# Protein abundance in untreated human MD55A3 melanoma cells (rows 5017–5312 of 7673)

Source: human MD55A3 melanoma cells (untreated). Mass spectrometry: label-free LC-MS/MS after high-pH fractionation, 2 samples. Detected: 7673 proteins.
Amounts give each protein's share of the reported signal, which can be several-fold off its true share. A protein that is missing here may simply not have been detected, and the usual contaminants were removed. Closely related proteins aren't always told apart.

SCLT1: 4.7 ppm; ANO10: 4.7 ppm; HOXC10: 4.7 ppm; MCM8: 4.7 ppm; IPO8: 4.7 ppm; NSMCE4A: 4.6 ppm; C1orf21: 4.6 ppm; PDCD7: 4.6 ppm; E4F1: 4.6 ppm; SEMA3B: 4.6 ppm; ASDURF: 4.6 ppm; ZNF644: 4.6 ppm; MAP3K3: 4.6 ppm; RPUSD4: 4.6 ppm; LSS: 4.6 ppm; SENP1: 4.6 ppm; PAGR1: 4.6 ppm; WDR54: 4.6 ppm; JMJD6: 4.6 ppm; UBE2J2: 4.6 ppm; RBPMS: 4.6 ppm; KIF1C: 4.6 ppm.
QSOX1: 4.6 ppm; REXO1: 4.6 ppm; DOT1L: 4.6 ppm; MAN2A1: 4.6 ppm; CAMSAP1: 4.6 ppm; TNRC6C: 4.6 ppm; PSMG4: 4.6 ppm; TNFRSF10B: 4.6 ppm; LHPP: 4.6 ppm; NAGLU: 4.6 ppm; VPS26B: 4.6 ppm; SPRED2: 4.6 ppm; MZT2B: 4.6 ppm; CORO2B: 4.6 ppm; EFHD1: 4.6 ppm; TRPT1: 4.6 ppm; PEF1: 4.6 ppm; TOR1B: 4.5 ppm; PDCL3: 4.5 ppm; KATNAL1: 4.5 ppm; FASTKD2: 4.5 ppm; NMRAL1: 4.5 ppm.
FNDC3A: 4.5 ppm; RNASEH2B: 4.5 ppm; ARMC10: 4.5 ppm; TTC21B: 4.5 ppm; CD74: 4.5 ppm; PTGR3: 4.5 ppm; TTYH3: 4.5 ppm; HES1: 4.5 ppm; RNF41: 4.5 ppm; AVEN: 4.5 ppm; HUS1: 4.5 ppm; SORL1: 4.5 ppm; USP30: 4.5 ppm; HSF1: 4.5 ppm; TMEM41B: 4.5 ppm; MIS18BP1: 4.5 ppm; GGH: 4.5 ppm; ACAD11: 4.5 ppm; IBTK: 4.5 ppm; TCEAL4/TCEAL2: 4.5 ppm; BCL2L12: 4.5 ppm; MED9: 4.5 ppm.
NTHL1: 4.5 ppm; POLR3C: 4.5 ppm; ZFC3H1: 4.5 ppm; FRS2: 4.5 ppm; PHF8: 4.4 ppm; VPS18: 4.4 ppm; POFUT2: 4.4 ppm; AIF1L: 4.4 ppm; MNT: 4.4 ppm; RAMAC/RAMACL: 4.4 ppm; ADAM12: 4.4 ppm; WDR62: 4.4 ppm; QSER1: 4.4 ppm; ACTR8: 4.4 ppm; ADAMTS1: 4.4 ppm; FXN: 4.4 ppm; FYN: 4.4 ppm; TRAF3IP2: 4.4 ppm; GTPBP6: 4.4 ppm; BLM: 4.4 ppm; DBNDD1: 4.4 ppm; HEBP2: 4.4 ppm.
PEX5: 4.4 ppm; FBXO30: 4.4 ppm; COQ7: 4.4 ppm; WDR45B: 4.4 ppm; GGNBP2: 4.4 ppm; NCOA2: 4.4 ppm; MIA: 4.4 ppm; CIC: 4.4 ppm; SASS6: 4.4 ppm; IFFO1: 4.4 ppm; CDC6: 4.4 ppm; SRBD1: 4.4 ppm; PRR14L: 4.4 ppm; CRAT: 4.4 ppm; CDKAL1: 4.4 ppm; COQ8B: 4.4 ppm; TYW3: 4.4 ppm; WWP2: 4.4 ppm; CCDC186: 4.3 ppm; FAM222B: 4.3 ppm; CCHCR1: 4.3 ppm; RUNX3: 4.3 ppm.
FAM32A: 4.3 ppm; PHF21A: 4.3 ppm; ATM: 4.3 ppm; SLC7A6OS: 4.3 ppm; MRPL12: 4.3 ppm; RAP1A: 4.3 ppm; GRK2: 4.3 ppm; GDAP2: 4.3 ppm; CDK19: 4.3 ppm; FAM117B: 4.3 ppm; PPP1R13L: 4.3 ppm; EPN2: 4.3 ppm; COMMD5: 4.3 ppm; BLOC1S4: 4.3 ppm; MED10: 4.3 ppm; PKIG: 4.3 ppm; TOP3B: 4.3 ppm; FRA10AC1: 4.3 ppm; NUP42: 4.3 ppm; ARHGEF17: 4.3 ppm; TTC13: 4.3 ppm; CAPG: 4.2 ppm.
CHCHD7: 4.2 ppm; SHCBP1: 4.2 ppm; UBE2R2: 4.2 ppm; C16orf87: 4.2 ppm; MRTFA: 4.2 ppm; FIGNL1: 4.2 ppm; KRIT1: 4.2 ppm; TMEM201: 4.2 ppm; MTERF4: 4.2 ppm; SCOC: 4.2 ppm; TREX1: 4.2 ppm; ATP5MK: 4.2 ppm; PRPF38B: 4.2 ppm; RABEPK: 4.2 ppm; DLC1: 4.2 ppm; CHPF: 4.2 ppm; DAGLB: 4.2 ppm; HERPUD1: 4.2 ppm; CCNB2: 4.2 ppm; OVCA2: 4.2 ppm; ACSF2: 4.2 ppm; ZBTB1: 4.2 ppm.
CDCA4: 4.2 ppm; KCTD12: 4.2 ppm; AFTPH: 4.2 ppm; PRKCZ: 4.2 ppm; GSTM3: 4.2 ppm; USP4: 4.2 ppm; ZFPL1: 4.2 ppm; KDM1B: 4.2 ppm; TTC27: 4.2 ppm; FBXO2: 4.2 ppm; ZNF385A: 4.2 ppm; CEP135: 4.2 ppm; TRMT61B: 4.1 ppm; UNC119: 4.1 ppm; DAB2: 4.1 ppm; SLC2A1: 4.1 ppm; NFX1: 4.1 ppm; EPHA3: 4.1 ppm; WDR11: 4.1 ppm; TRAPPC6B: 4.1 ppm; CUL9: 4.1 ppm; PRDM2: 4.1 ppm.
TBC1D20: 4.1 ppm; UBA7: 4.1 ppm; PPP1R3D: 4.1 ppm; STRIP1: 4.1 ppm; DCAF15: 4.1 ppm; MED13: 4.1 ppm; SAV1: 4.1 ppm; BCL2L2: 4.1 ppm; NCKIPSD: 4.1 ppm; RGS3: 4.1 ppm; TEX264: 4.1 ppm; USP53: 4.1 ppm; RCOR2: 4.1 ppm; ATRIP: 4.1 ppm; PCTP: 4.1 ppm; MIS12: 4.1 ppm; CDC16: 4.1 ppm; BANP: 4.1 ppm; SHROOM1: 4.1 ppm; UBE2G1: 4.1 ppm; ZNF280C: 4.1 ppm; GNG11: 4 ppm.
GPD1L: 4 ppm; TIMMDC1: 4 ppm; RALBP1: 4 ppm; ITFG2: 4 ppm; MAP3K4: 4 ppm; CLMN: 4 ppm; FMN1: 4 ppm; PNPLA2: 4 ppm; ZNF608: 4 ppm; WDR76: 4 ppm; MCOLN1: 4 ppm; PNISR: 4 ppm; USP32: 4 ppm; COQ6: 4 ppm; TMEM245: 4 ppm; MOSPD2: 4 ppm; ANKRD16: 4 ppm; APLP2: 4 ppm; THEM4: 4 ppm; LCMT2: 4 ppm; ZNF155: 4 ppm; SNF8: 4 ppm.
RXRB: 4 ppm; TSC1: 4 ppm; COPS7A: 4 ppm; NDUFB5: 4 ppm; ALG5: 4 ppm; CD96: 4 ppm; MED31: 4 ppm; PARL: 4 ppm; AUH: 4 ppm; PATZ1: 3.9 ppm; EPHB4: 3.9 ppm; TLN2: 3.9 ppm; TRIM46: 3.9 ppm; RTN4IP1: 3.9 ppm; STIL: 3.9 ppm; PRXL2A: 3.9 ppm; WDR59: 3.9 ppm; TULP3: 3.9 ppm; HOMER1: 3.9 ppm; MEF2C: 3.9 ppm; REEP4: 3.9 ppm; SNX25: 3.9 ppm.
DDO: 3.9 ppm; FANCB: 3.9 ppm, detected in 1 of 2; COMMD8: 3.9 ppm; CD109: 3.9 ppm; FHDC1: 3.9 ppm; EMC3: 3.9 ppm; GRK6: 3.9 ppm; TOP3A: 3.9 ppm; CRAMP1: 3.9 ppm; CYREN: 3.9 ppm; NUP188: 3.9 ppm; AGPAT2: 3.9 ppm; DOCK5: 3.9 ppm; PMS1: 3.9 ppm; CDK5RAP1: 3.9 ppm; L2HGDH: 3.9 ppm; JMY: 3.9 ppm; SETD2: 3.9 ppm; MRPS18C: 3.9 ppm; NANP: 3.9 ppm; YTHDC2: 3.9 ppm; PMS2: 3.9 ppm.
POGLUT1: 3.9 ppm; SVIP: 3.9 ppm; FAM114A2: 3.9 ppm; RNF169: 3.9 ppm; PIAS2: 3.8 ppm; FCRLA: 3.8 ppm; TPCN1: 3.8 ppm; SPCS3: 3.8 ppm; GCFC2: 3.8 ppm; DENND2B: 3.8 ppm; CDCA5: 3.8 ppm; EVA1B: 3.8 ppm; PRCP: 3.8 ppm; ETV6: 3.8 ppm; GLI3: 3.8 ppm; DPYSL4: 3.8 ppm; SERPINB2: 3.8 ppm; NEDD4: 3.8 ppm; PLD1: 3.8 ppm; CDC26: 3.8 ppm; CNNM4: 3.8 ppm; NCOA6: 3.8 ppm.
ABCB6: 3.8 ppm; TADA1: 3.8 ppm; RFX2: 3.8 ppm; HPSE: 3.8 ppm; RGL1: 3.8 ppm; HDAC6: 3.8 ppm; EML1: 3.8 ppm; SEMA4C: 3.8 ppm; NSUN4: 3.8 ppm; KMT2C: 3.8 ppm.